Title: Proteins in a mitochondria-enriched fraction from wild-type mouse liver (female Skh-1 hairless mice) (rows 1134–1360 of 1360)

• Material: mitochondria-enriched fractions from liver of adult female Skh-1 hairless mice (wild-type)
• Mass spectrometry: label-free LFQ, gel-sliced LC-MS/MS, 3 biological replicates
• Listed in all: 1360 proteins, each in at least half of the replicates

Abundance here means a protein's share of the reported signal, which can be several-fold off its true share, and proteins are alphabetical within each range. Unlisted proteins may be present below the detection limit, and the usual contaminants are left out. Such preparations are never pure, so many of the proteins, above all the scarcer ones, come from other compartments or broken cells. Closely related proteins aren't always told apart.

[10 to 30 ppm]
gene	accession	protein_name
Abcb8	Q9CXJ4	Mitochondrial potassium channel ATP-binding subunit
Amy1	P00687	Alpha-amylase 1
Cds2	Q99L43	Phosphatidate cytidylyltransferase 2
Cfb	P04186	Complement factor B
Colgalt1	Q8K297	Procollagen galactosyltransferase 1
Coq4	Q8BGB8	Ubiquinone biosynthesis protein COQ4 homolog, mitochondrial
Ddo	Q922Z0	D-aspartate oxidase
Dtymk	P97930	Thymidylate kinase
Elovl2	Q9JLJ4	Very long chain fatty acid elongase 2
Emc3	Q99KI3	ER membrane protein complex subunit 3
Fam3c	Q91VU0	Protein FAM3C
Fer1l4	A3KGK3	Fer-1-like protein 4
Galnt2	Q6PB93	Polypeptide N-acetylgalactosaminyltransferase 2
Gjb1	P28230	Gap junction beta-1 protein
Glul	P15105	Glutamine synthetase
Gnpat	P98192	Dihydroxyacetone phosphate acyltransferase
H3c2/H3c1	P84228	Histone H3.2
Hpx	Q91X72	Hemopexin
Hrg	Q9ESB3	Histidine-rich glycoprotein
Igkv12-44	A0A140T8M2	Immunoglobulin kappa variable 12-44
Kgd4	Q9CQX8	Alpha-ketoglutarate dehydrogenase component 4
Lars2	Q8VDC0	Probable leucine--tRNA ligase, mitochondrial
Mfn1	Q811U4	Mitofusin-1
Mfn2	Q80U63	Mitofusin-2
Mrpl17	Q9D8P4	Large ribosomal subunit protein bL17m
Nat8f7/Nat8f3	E0CYR6	N-acetyltransferase family 8 member 7
Nln	Q91YP2	Neurolysin, mitochondrial
P01646	P01646	Ig kappa chain V-V region HP 123E6
Pgam5	Q8BX10	Serine/threonine-protein phosphatase PGAM5, mitochondrial
Pisd	Q8BSF4	Phosphatidylserine decarboxylase proenzyme, mitochondrial
Rps14	P62264	Small ribosomal subunit protein uS11
Rps29	P62274	Small ribosomal subunit protein uS14
Septin9	Q80UG5	Septin-9
Slc22a27	Q76M72	Solute carrier family 22 member 27
Slc35d1	A2AKQ0	Nucleotide sugar transporter SLC35D1
Slc37a4	Q9D1F9	Solute carrier family 37 (Glucose-6-phosphate transporter), member 4
Slc38a3	Q9DCP2	Sodium-coupled neutral amino acid transporter 3
Slc67a1	Q78KK3	Solute carrier family 22 member 18
Stx4	P70452	Syntaxin-4
Supv3l1	Q80YD1	ATP-dependent RNA helicase SUPV3L1, mitochondrial
Tgm2	P21981	Protein-glutamine gamma-glutamyltransferase 2
Tkfc	Q8VC30	Triokinase/FMN cyclase
Tmem97	Q8VD00	Sigma intracellular receptor 2
Uso1	Q9Z1Z0	General vesicular transport factor p115
Vamp8	O70404	Vesicle-associated membrane protein 8
Ywhaz	P63101	14-3-3 protein zeta/delta
Zfpl1	Q9DB43	Zinc finger protein-like 1
Zmpste24	Q80W54	CAAX prenyl protease 1 homolog

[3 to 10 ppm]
gene_name	accession	protein
Abca3	Q8R420	Phospholipid-transporting ATPase ABCA3
Abce1	P61222	ATP-binding cassette sub-family E member 1
Acp2	P24638	Lysosomal acid phosphatase
Acsl3	Q9CZW4	Fatty acid CoA ligase Acsl3
Adk	P55264	Adenosine kinase
Alas1	Q8VC19	5-aminolevulinate synthase, non-specific, mitochondrial
Anpep	P97449	Aminopeptidase N
Arpc4	P59999	Actin-related protein 2/3 complex subunit 4
Bckdk	O55028	Branched-chain alpha-ketoacid dehydrogenase kinase
Bpnt1	A0A1B0GRV0	3(2),5-bisphosphate nucleotidase 1
Btd	Q8CIF4	Biotinidase
Capza1	P47753	F-actin-capping protein subunit alpha-1
Cask	O70589	Peripheral plasma membrane protein CASK
Cd36	Q08857	Platelet glycoprotein 4
Cdh2	P15116	Cadherin-2
Cdk5rap3	Q99LM2	CDK5 regulatory subunit-associated protein 3
Coro1b	Q9WUM3	Coronin-1B
Cox18	Q8VC74	Cytochrome c oxidase assembly protein COX18, mitochondrial
Creld1	Q91XD7	Protein disulfide isomerase Creld1
Creld2	Q9CYA0	Protein disulfide isomerase Creld2
Crls1	Q80ZM8	Cardiolipin synthase (CMP-forming)
Cttn	Q60598	Src substrate cortactin
Cyfip1	Q7TMB8	Cytoplasmic FMR1-interacting protein 1
Cyp2c67	Q569X9	Cytochrome P450, family 2, subfamily c, polypeptide 67
Cyp7a1	Q64505	Cytochrome P450 7A1
Derl1	Q99J56	Derlin-1
Dgat1	Q9Z2A7	Diacylglycerol O-acyltransferase 1
Dguok	Q9QX60	Deoxyguanosine kinase, mitochondrial
Dnajb12	Q9QYI4	DnaJ homolog subfamily B member 12
Eea1	Q8BL66	Early endosome antigen 1
Epb41l2	O70318	Band 4.1-like protein 2
Ermp1	Q3UVK0	Endoplasmic reticulum metallopeptidase 1
Esyt1	Q3U7R1	Extended synaptotagmin-1
Fars2	Q99M01	Phenylalanine--tRNA ligase, mitochondrial
Fyco1	Q8VDC1	FYVE and coiled-coil domain-containing protein 1
Gcc2	Q8CHG3	GRIP and coiled-coil domain-containing protein 2
Ghitm	Q91VC9	Growth hormone-inducible transmembrane protein
Gla	P51569	Alpha-galactosidase A
Gm4951	Q3UED7	Interferon-gamma-inducible GTPase Ifgga2 protein
Golga3	P55937	Golgin subfamily A member 3
Golga4	Q91VW5	Golgin subfamily A member 4
H4c1	P62806	Histone H4
Hnrnpk	P61979	Heterogeneous nuclear ribonucleoprotein K
Hsdl1	Q8BTX9	Inactive hydroxysteroid dehydrogenase-like protein 1
Hsp90aa1	P07901	Heat shock protein HSP 90-alpha
Hspa1l	P16627	Heat shock 70 kDa protein 1-like
Itih1	Q61702	Inter-alpha-trypsin inhibitor heavy chain H1
Kars1	Q99MN1	Lysine--tRNA ligase
Kiaa2013	Q91X21	Uncharacterized protein KIAA2013
Kng2	Q6S9I0	Kininogen 2
Lasp1	Q61792	LIM and SH3 domain protein 1
Letmd1	Q924L1	LETM1 domain-containing protein 1
Lmf1	Q3U3R4	Lipase maturation factor 1
Lpcat3	Q91V01	Lysophospholipid acyltransferase 5
Lsr	Q99KG5	Lipolysis-stimulated lipoprotein receptor
Lyn	P25911	Tyrosine-protein kinase Lyn
M6pr	P24668	Cation-dependent mannose-6-phosphate receptor
Man1a2	P39098	Mannosyl-oligosaccharide 1,2-alpha-mannosidase IB
Man1b1	A2AJ15	Endoplasmic reticulum mannosyl-oligosaccharide 1,2-alpha-mannosidase
Metap1d	Q9CPW9	Methionine aminopeptidase 1D, mitochondrial
Mgat2	Q921V5	Alpha-1,6-mannosyl-glycoprotein 2-beta-N-acetylglucosaminyltransferase
Mia2	Q91ZV0	Melanoma inhibitory activity protein 2
Mrpl1	Q99N96	Large ribosomal subunit protein uL1m
Mrpl14	Q9D1I6	Large ribosomal subunit protein uL14m
Mrpl16	Q99N93	Large ribosomal subunit protein uL16m
Mrpl30	Q9D7N6	Large ribosomal subunit protein uL30m
Mrpl4	Q9DCU6	Large ribosomal subunit protein uL4m
Mrpl48	A0A140LHT6	39S ribosomal protein L48, mitochondrial
Mrpl53	Q9D1H8	Large ribosomal subunit protein mL53
Mrps18b	Q99N84	Small ribosomal subunit protein mS40
Mrps25	Q9D125	Small ribosomal subunit protein mS25
Mrps9	Q9D7N3	Small ribosomal subunit protein uS9m
Myh14	Q6URW6	Myosin-14
Myo18a	Q9JMH9	Unconventional myosin-XVIIIa
Ndst1	Q3UHN9	Bifunctional heparan sulfate N-deacetylase/N-sulfotransferase 1
Neu1	O35657	Sialidase-1
Odr4	Q4PJX1	Protein odr-4 homolog
Os9	Q8K2C7	Protein OS-9
Oxnad1	Q8VE38	Oxidoreductase NAD-binding domain-containing protein 1
Pals2	Q9JLB0	Protein PALS2
Pet100	P0DJE0	Protein PET100 homolog, mitochondrial
Pld4	Q8BG07	5'-3' exonuclease PLD4
Plec	Q9QXS1	Plectin
Plxnb2	B2RXS4	Plexin-B2
Pnpla8	Q8K1N1	Calcium-independent phospholipase A2-gamma
Prkar2a	P12367	cAMP-dependent protein kinase type II-alpha regulatory subunit
Ptgs1	P22437	Prostaglandin G/H synthase 1
Rab32	Q9CZE3	Ras-related protein Rab-32
Rabac1	Q9Z0S9	Prenylated Rab acceptor protein 1
Rack1	P68040	Small ribosomal subunit protein RACK1
Rpl36a	P83882	Large ribosomal subunit protein eL42
Rps13	P62301	Small ribosomal subunit protein uS15
Rps17	P63276	Small ribosomal subunit protein eS17
Rps3	P62908	Small ribosomal subunit protein uS3
Rps4x	P62702	Small ribosomal subunit protein eS4
Scfd1	Q8BRF7	Sec1 family domain-containing protein 1
Sdc1	P18828	Syndecan-1
Sec24a	Q3U2P1	Protein transport protein Sec24A
Selenof	Q9ERR7	Selenoprotein F
Serping1	P97290	Plasma protease C1 inhibitor
Siglec1	Q62230	Sialoadhesin
Slc22a1	O08966	Solute carrier family 22 member 1
Slc25a46	Q9CQS4	Mitochondrial outer membrane protein SLC25A46
Slc3a2	P10852	Amino acid transporter heavy chain SLC3A2
Slco1a4	Q9EP96	Solute carrier organic anion transporter family member 1A4
Slco2b1	Q8BXB6	Solute carrier organic anion transporter family member 2B1
Smim20	D3Z7Q2	Small integral membrane protein 20
Spryd4	Q91WK1	SPRY domain-containing protein 4
St3gal4	Q91Y74	CMP-N-acetylneuraminate-beta-galactosamide-alpha-2,3-sialyltransferase 4
Tars1	Q9D0R2	Threonine--tRNA ligase 1, cytoplasmic
Tfr2	Q9JKX3	Transferrin receptor protein 2
Tgoln1/Tgoln2	Q62313	Trans-Golgi network integral membrane protein 1
Thbs1	P35441	Thrombospondin-1
Tkt	P40142	Transketolase
Tmem38b	Q9DAV9	Trimeric intracellular cation channel type B
Tmlhe	Q91ZE0	Trimethyllysine dioxygenase, mitochondrial
Tmx2	Q9D710	Thioredoxin-related transmembrane protein 2
Tomm5	B1AXP6	Mitochondrial import receptor subunit TOM5 homolog
Tomm7	Q9D173	Mitochondrial import receptor subunit TOM7 homolog
Tor1aip2	Q8BYU6	Torsin-1A-interacting protein 2
Tram1	Q91V04	Translocating chain-associated membrane protein 1
Tstd1	E9PY03	Thiosulfate sulfurtransferase (rhodanese)-like domain-containing 1
Ufl1	Q8CCJ3	E3 UFM1-protein ligase 1
Ufsp2	Q99K23	Ufm1-specific protease 2
Uroc1	Q8VC12	Urocanate hydratase
Vamp7	P70280	Vesicle-associated membrane protein 7
Yme1l1	O88967	ATP-dependent zinc metalloprotease YME1L1
Ywhae	P62259	14-3-3 protein epsilon

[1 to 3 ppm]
gene	accession	protein_name
Acacb	E9Q4Z2	Acetyl-CoA carboxylase 2
Aco1	P28271	Cytoplasmic aconitate hydratase
Actn1	Q7TPR4	Alpha-actinin-1
Actr2	P61161	Actin-related protein 2
Ap2a1	P17426	AP-2 complex subunit alpha-1
Apoa4	P06728	Apolipoprotein A-IV
C1s1	Q8CG14	Complement C1s-1 subcomponent
Cdc42bpb	Q7TT50	Serine/threonine-protein kinase MRCK beta
Ceacam1	P31809	Cell adhesion molecule CEACAM1
Cfi	Q61129	Complement factor I
Cnbp	P53996	CCHC-type zinc finger nucleic acid binding protein
Dsc2	P55292	Desmocollin-2
Eif3b	Q8JZQ9	Eukaryotic translation initiation factor 3 subunit B
Eng	Q63961	Endoglin
F12	Q80YC5	Coagulation factor XII
Fam234a	Q8C0Z1	Protein FAM234A
Farp1	F8VPU2	FERM, ARHGEF and pleckstrin domain-containing protein 1
Farsb	Q9WUA2	Phenylalanine--tRNA ligase beta subunit
Gm4788	E9PUM5	Predicted gene 4788
Golga1	Q9CW79	Golgin subfamily A member 1
H2-Ab1	P14483	H-2 class II histocompatibility antigen, A beta chain
Itgb2	P11835	Integrin beta-2
Itih3	Q61704	Inter-alpha-trypsin inhibitor heavy chain H3
Ktn1	A0A087WQQ5	Kinectin
Marcks	P26645	Myristoylated alanine-rich C-kinase substrate
Mtif2	Q91YJ5	Translation initiation factor IF-2, mitochondrial
Pex5	O09012	Peroxisomal targeting signal 1 receptor
Plod3	Q9R0E1	Multifunctional procollagen lysine hydroxylase and glycosyltransferase LH3
Pls3	Q99K51	Plastin-3
Prdx2	Q61171	Peroxiredoxin-2
Psmd2	Q8VDM4	26S proteasome non-ATPase regulatory subunit 2
Rps16	P14131	Small ribosomal subunit protein uS9
Sec24d	Q6NXL1	Sec24-related gene family, member D (S. cerevisiae)
Serpind1	P49182	Heparin cofactor 2
Slc25a25	A2ASZ8	Mitochondrial adenyl nucleotide antiporter SLC25A25
Snx2	Q9CWK8	Sorting nexin-2
Tap2	P36371	Antigen peptide transporter 2
Tpm3	D3Z6I8	Tropomyosin alpha-3 chain
Trip11	E9Q512	Thyroid hormone receptor interactor 11
Wdr83os	Q6ZWX0	PAT complex subunit Asterix
Ybx1	P62960	Y-box-binding protein 1

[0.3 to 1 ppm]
gene	accession	name
Atp2b1	G5E829	Plasma membrane calcium-transporting ATPase 1
Ddx3x/D1Pas1	Q62167	ATP-dependent RNA helicase DDX3X
Dsp	E9Q557	Desmoplakin
Kpnb1	P70168	Importin subunit beta-1
Pgam1	Q9DBJ1	Phosphoglycerate mutase 1
Plod1	Q9R0E2	Procollagen-lysine,2-oxoglutarate 5-dioxygenase 1
Slc27a4	Q91VE0	Long-chain fatty acid transport protein 4
Syncrip	Q7TMK9	Heterogeneous nuclear ribonucleoprotein Q
Upf1	Q9EPU0	Regulator of nonsense transcripts 1

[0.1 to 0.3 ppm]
gene	protein_id	name
Copa	Q8CIE6	Coatomer subunit alpha